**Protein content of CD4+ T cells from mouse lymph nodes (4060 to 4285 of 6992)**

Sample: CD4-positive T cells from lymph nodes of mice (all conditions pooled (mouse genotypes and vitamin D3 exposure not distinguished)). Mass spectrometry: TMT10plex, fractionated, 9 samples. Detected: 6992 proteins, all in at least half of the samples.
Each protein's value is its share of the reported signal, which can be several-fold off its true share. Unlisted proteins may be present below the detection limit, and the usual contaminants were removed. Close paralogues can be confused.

rank	gene	description	share (ppm)
4060	Arb2a	Cotranscriptional regulator ARB2A	41
4061	Iigp1c	Interferon inducible GTPase 1C	41
4062	Brcc3	Lys-63-specific deubiquitinase BRCC36	41
4063	Mpp1	55 kDa erythrocyte membrane protein	41
4064	Qtrt1	Queuine tRNA-ribosyltransferase catalytic subunit 1	41
4065	Rabepk	Rab9 effector protein with kelch motifs	41
4066	Atxn3	Ataxin-3	41
4067	Cdk17	Cyclin-dependent kinase 17	41
4068	Isoc2a	Isochorismatase domain-containing protein 2A	41
4069	Pwwp3a	PWWP domain-containing DNA repair factor 3A	41
4070	Fhip2a	FHF complex subunit HOOK interacting protein 2A	41
4071	Tollip	Toll-interacting protein	41
4072	Atp2b4	Plasma membrane calcium-transporting ATPase 4	41
4073	Kpna6	Importin subunit alpha-7	41
4074	Ccdc86	Coiled-coil domain-containing protein 86	40
4075	Gpatch1	G patch domain-containing protein 1	40
4076	Zfyve19	Abscission/NoCut checkpoint regulator	40
4077	Lrrfip2	Leucine-rich repeat flightless-interacting protein 2	40
4078	Ptpn22	Tyrosine-protein phosphatase non-receptor type 22	40
4079	Wdr59	GATOR2 complex protein WDR59	40
4080	Tbp	TATA-box-binding protein	40
4081	Mtss1	Protein MTSS 1	40
4082	Klf13	Krueppel-like factor 13	40
4083	Mff	Mitochondrial fission factor	40
4084	Fth1	Ferritin heavy chain	40
4085	Spc25	Kinetochore protein Spc25	40
4086	Tbcel	Tubulin-specific chaperone cofactor E-like protein	40
4087	Aasdhppt	L-aminoadipate-semialdehyde dehydrogenase-phosphopantetheinyl transferase	40
4088	Cryzl1	Quinone oxidoreductase-like protein 1	40
4089	C2cd5	C2 domain-containing protein 5	40
4090	Isg15	Ubiquitin-like protein ISG15	40
4091	Emsy	BRCA2-interacting transcriptional repressor EMSY	40
4092	Sephs2	Selenide, water dikinase 2	40
4093	Commd4	COMM domain-containing protein 4	40
4094	Atp2b3	Calcium-transporting ATPase	40
4095	Pi4kb	Phosphatidylinositol 4-kinase beta	40
4096	Erlec1	Endoplasmic reticulum lectin 1	40
4097	Skap2	Src kinase-associated phosphoprotein 2	40
4098	Slx9	Ribosome biogenesis protein SLX9 homolog	40
4099	Txnl4a	Thioredoxin-like protein 4A	40
4100	Aff3	AF4/FMR2 family member 3	40
4101	Aven	Cell death regulator Aven	40
4102	Gclc	Glutamate--cysteine ligase catalytic subunit	40
4103	Med22	Mediator of RNA polymerase II transcription subunit 22	40
4104	Sc5d	Lathosterol oxidase	40
4105	Armc1	Armadillo repeat-containing protein 1	40
4106	Srpk2	SRSF protein kinase 2	40
4107	Nars2	Asparaginyl-tRNA synthetase	40
4108	Arhgap27	Rho GTPase-activating protein 27	40
4109	Cep135	Centrosomal protein of 135 kDa	40
4110	Kat6a	Histone acetyltransferase KAT6A	40
4111	Aldh1b1	Aldehyde dehydrogenase X, mitochondrial	40
4112	Ing3	Inhibitor of growth protein 3	40
4113	Znf106	Zinc finger protein 106	40
4114	Diaph2	Protein diaphanous homolog 2	40
4115	Rab9a	Ras-related protein Rab-9A	40
4116	DSCC1	Sister chromatid cohesion protein DCC1	39
4117	Timm10	Mitochondrial import inner membrane translocase subunit Tim10	39
4118	Rad17	Cell cycle checkpoint protein RAD17	39
4119	Naa30	N-alpha-acetyltransferase 30	39
4120	Fnta	Protein farnesyltransferase/geranylgeranyltransferase type-1 subunit alpha	39
4121	S100a11	Protein S100-A11	39
4122	Pofut2	GDP-fucose protein O-fucosyltransferase 2	39
4123	Ubl4a	Ubiquitin-like protein 4A	39
4124	Pdp2	[Pyruvate dehydrogenase [acetyl-transferring]]-phosphatase 2, mitochondrial	39
4125	Tor1b	Torsin-1B	39
4126	Mmtag2	Multiple myeloma tumor-associated protein 2 homolog	39
4127	Rnf181	E3 ubiquitin-protein ligase RNF181	39
4128	Hdhd5	Haloacid dehalogenase-like hydrolase domain-containing 5	39
4129	Zfand6	AN1-type zinc finger protein 6	39
4130	Mib1	E3 ubiquitin-protein ligase MIB1	39
4131	Rnf123	E3 ubiquitin-protein ligase RNF123	39
4132	Ergic1	Endoplasmic reticulum-Golgi intermediate compartment protein 1	39
4133	Llph	Protein LLP homolog	39
4134	Selenot	Thioredoxin reductase-like selenoprotein T	39
4135	Myl12a	Myosin, light chain 12A, regulatory, non-sarcomeric	39
4136	Lgals7	Galectin-7	39
4137	Slc39a10	Zinc transporter ZIP10	39
4138	Itpkb	Kinase	39
4139	Irak4	Interleukin-1 receptor-associated kinase 4	39
4140	Rab22a	Ras-related protein Rab-22A	39
4141	Atg16l1	Autophagy-related protein 16-1	39
4142	Mafk	Transcription factor MafK	39
4143	Paip2	Polyadenylate-binding protein-interacting protein 2	39
4144	Mvb12a	Multivesicular body subunit 12A	39
4145	Becn1	Beclin-1	39
4146	Fam118b	Protein FAM118B	39
4147	Pggt1b	Geranylgeranyl transferase type-1 subunit beta	39
4148	Magt1	Dolichyl-diphosphooligosaccharide--protein glycosyltransferase subunit MAGT1	39
4149	Pdzd8	PDZ domain-containing protein 8	39
4150	Gps2	G protein pathway suppressor 2	39
4151	2700097O09Rik	RIKEN cDNA 2700097O09 gene	39
4152	Dguok	Deoxyguanosine kinase, mitochondrial	39
4153	Sh2d1a	SH2 domain-containing protein 1A	39
4154	Tmem33	Transmembrane protein 33	39
4155	Plaat3	Phospholipase A and acyltransferase 3	39
4156	Mbp	Myelin basic protein	38
4157	Stx12	Syntaxin-12	38
4158	Slc25a15	Mitochondrial ornithine transporter 1	38
4159	Wdr89	WD repeat-containing protein 89	38
4160	Acox1	Peroxisomal acyl-coenzyme A oxidase 1	38
4161	Prxl2a	Peroxiredoxin-like 2A	38
4162	Gpm6b	Neuronal membrane glycoprotein M6-b	38
4163	Hscb	Iron-sulfur cluster co-chaperone protein HscB	38
4164	Vps51	Vacuolar protein sorting-associated protein 51 homolog	38
4165	Zmynd11	Zinc finger MYND domain-containing protein 11	38
4166	Grap	GRB2-related adapter protein	38
4167	Dck	Deoxycytidine kinase	38
4168	Wdr11	WD repeat-containing protein 11	38
4169	Gabpb1	GA-binding protein subunit beta-1	38
4170	Cstf2t	Cleavage stimulation factor subunit 2 tau variant	38
4171	Ubr3	E3 ubiquitin-protein ligase UBR3	38
4172	Slc7a6	Y+L amino acid transporter 2	38
4173	Pias2	E3 SUMO-protein ligase PIAS2	38
4174	Cdc45	Cell division control protein 45 homolog	38
4175	Kiaa2013	Uncharacterized protein KIAA2013	38
4176	Slbp	Histone RNA hairpin-binding protein	38
4177	Cbr4	3-oxoacyl-[acyl-carrier-protein] reductase	38
4178	Scly	Selenocysteine lyase	38
4179	Calhm6	Calcium homeostasis modulator protein 6	38
4180	Fgb	Fibrinogen beta chain	38
4181	Wdr90	WD repeat-containing protein 90	38
4182	Bclaf3	BCLAF1 and THRAP3 family member 3	38
4183	Rap1a	Ras-related protein Rap-1A	38
4184	Acss1	Acetyl-coenzyme A synthetase 2-like, mitochondrial	38
4185	Pikfyve	1-phosphatidylinositol 3-phosphate 5-kinase	38
4186	Cenpa	Histone H3-like centromeric protein A	38
4187	Q9CRC3	UPF0235 protein C15orf40 homolog	38
4188	Msl1	Male-specific lethal 1 homolog	38
4189	Pus3	tRNA pseudouridine(38/39) synthase	38
4190	Psmg4	Proteasome assembly chaperone 4	38
4191	Nsmce4a	Non-structural maintenance of chromosomes element 4	38
4192	Nfyc	Nuclear transcription factor Y subunit gamma	38
4193	Dph5	Diphthine methyl ester synthase	38
4194	Tacc1	Transforming acidic coiled-coil-containing protein 1	38
4195	Ercc2	General transcription and DNA repair factor IIH helicase subunit XPD	38
4196	Atp6v1g1	V-type proton ATPase subunit G 1	38
4197	Slamf6	SLAM family member 6	38
4198	Kdm6a	Lysine-specific demethylase 6A	38
4199	Rbsn	Rabenosyn-5	38
4200	Micos10	MICOS complex subunit Mic10	37
4201	Cyfip1	Cytoplasmic FMR1-interacting protein 1	37
4202	Jund	Transcription factor JunD	37
4203	Ppp4c	Serine/threonine-protein phosphatase 4 catalytic subunit	37
4204	Dennd10	DENN domain-containing protein 10	37
4205	Dcaf5	DDB1- and CUL4-associated factor 5	37
4206	Bard1	BRCA1-associated RING domain protein 1	37
4207	Epg5	Ectopic P granules protein 5 homolog	37
4208	Cenph	Centromere protein H	37
4209	Sh3bp2	SH3 domain-binding protein 2	37
4210	Ift140	Intraflagellar transport protein 140 homolog	37
4211	Ess2	Splicing factor ESS-2 homolog	37
4212	Nek1	Serine/threonine-protein kinase Nek1	37
4213	Asah1	Acid ceramidase	37
4214	Zfp280b	Zinc finger protein 280B	37
4215	Rpf1	Ribosome production factor 1	37
4216	Parp4	Protein mono-ADP-ribosyltransferase PARP4	37
4217	Bcat1	Branched-chain-amino-acid aminotransferase, cytosolic	37
4218	Ankrd11	Ankyrin repeat domain-containing protein 11	37
4219	Tpm1	Tropomyosin alpha-1 chain	37
4220	Gns	N-acetylglucosamine-6-sulfatase	37
4221	Hbb-b1/Hbb-b2	Hemoglobin subunit beta-1	37
4222	Rlf	Rearranged L-myc fusion sequence	37
4223	Knstrn	Small kinetochore-associated protein	37
4224	Secisbp2	Selenocysteine insertion sequence-binding protein 2	37
4225	Nrbp1	Nuclear receptor-binding protein	37
4226	Cry1	Cryptochrome-1	37
4227	Pdcl	Phosducin-like protein	37
4228	Otulinl	Inactive ubiquitin thioesterase OTULINL	37
4229	Jup	Junction plakoglobin	37
4230	Dcp2	m7GpppN-mRNA hydrolase	37
4231	Surf4	Surfeit locus protein 4	37
4232	Znf143	Zinc finger protein 143	37
4233	Ralgapb	Ral GTPase-activating protein subunit beta	37
4234	Cox16	Cytochrome c oxidase assembly protein COX16 homolog, mitochondrial	37
4235	Trappc2l	Trafficking protein particle complex subunit 2-like protein	37
4236	Med30	Mediator of RNA polymerase II transcription subunit 30	37
4237	Mtmr12	Myotubularin-related protein 12	37
4238	Trmu	Mitochondrial tRNA-specific 2-thiouridylase 1	37
4239	Zc3h8	Zinc finger CCCH domain-containing protein 8	37
4240	Adh1	Alcohol dehydrogenase 1	37
4241	Bola1	BolA-like protein 1	36
4242	Cuedc2	CUE domain-containing protein 2	36
4243	Tnfrsf8	Tumor necrosis factor receptor superfamily member 8	36
4244	Mmab	Corrinoid adenosyltransferase MMAB	36
4245	Mastl	Serine/threonine-protein kinase greatwall	36
4246	Amfr	E3 ubiquitin-protein ligase AMFR	36
4247	Mgat1	Alpha-1,3-mannosyl-glycoprotein 2-beta-N-acetylglucosaminyltransferase	36
4248	Cdk19	Cyclin-dependent kinase 19	36
4249	Anks1a	Ankyrin repeat and SAM domain-containing protein 1A	36
4250	Rp2	Protein XRP2	36
4251	Yipf4	Protein YIPF4	36
4252	Med29	Mediator of RNA polymerase II transcription subunit 29	36
4253	Ralbp1	RalA-binding protein 1	36
4254	Bnip2	BCL2/adenovirus E1B 19 kDa protein-interacting protein 2	36
4255	rp9	Retinitis pigmentosa 9 protein homolog	36
4256	Mdp1	Magnesium-dependent phosphatase 1	36
4257	Prune1	Exopolyphosphatase PRUNE1	36
4258	Cox5b	Cytochrome c oxidase subunit 5B, mitochondrial	36
4259	Sord	Sorbitol dehydrogenase	36
4260	Irf9	Interferon regulatory factor 9	36
4261	Cst7	Cystatin-F	36
4262	Cox14	Cytochrome c oxidase assembly protein COX14	36
4263	Smc1b	Structural maintenance of chromosomes protein 1B	36
4264	Bicra	BRD4-interacting chromatin-remodeling complex-associated protein	36
4265	H2-Ab1	H-2 class II histocompatibility antigen, A-D beta chain	36
4266	Mrps33	Small ribosomal subunit protein mS33	36
4267	Them6	Protein THEM6	36
4268	Tia1	Cytotoxic granule associated RNA binding protein TIA1	36
4269	Ggct	Gamma-glutamylcyclotransferase	36
4270	Mtg1	Mitochondrial ribosome-associated GTPase 1	36
4271	As3mt	Arsenite methyltransferase	36
4272	Mrpl27	Large ribosomal subunit protein bL27m	36
4273	Mpst	3-mercaptopyruvate sulfurtransferase	36
4274	Rttn	Rotatin	36
4275	Mrps12	Small ribosomal subunit protein uS12m	36
4276	Uba5	Ubiquitin-like modifier-activating enzyme 5	36
4277	Chuk	Inhibitor of nuclear factor kappa-B kinase subunit alpha	36
4278	Sco1	Protein SCO1 homolog, mitochondrial	36
4279	Ecsit	Evolutionarily conserved signaling intermediate in Toll pathway, mitochondrial	36
4280	Osbpl7	Oxysterol-binding protein	36
4281	Akt1	RAC-alpha serine/threonine-protein kinase	36
4282	Pycr1	Pyrroline-5-carboxylate reductase 1, mitochondrial	36
4283	Znf655	Zinc finger protein 655	36
4284	Sema4b	Semaphorin-4B	36
4285	Cep43	Centrosomal protein 43	36